# MACF1, Microtubule actin crosslinking factor 1 in Equus caballus

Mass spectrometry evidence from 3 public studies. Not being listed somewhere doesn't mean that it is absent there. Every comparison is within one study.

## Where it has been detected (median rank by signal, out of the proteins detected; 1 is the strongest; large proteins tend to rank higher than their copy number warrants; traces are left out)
myofibroblasts; rank 460 of 3200 (1 study)
deep digital flexor tendon; rank 680 of 3900 (1 study)
right atrium; rank 810 of 4800 (1 study)
superficial digital flexor tendon; rank 810 of 4600 (1 study)
left atrium; rank 810 of 4500 (1 study)
common digital extensor tendon; rank 760 of 3800 (1 study)
left ventricle; rank 900 of 4500 (1 study)
right ventricle; rank 980 of 4600 (1 study)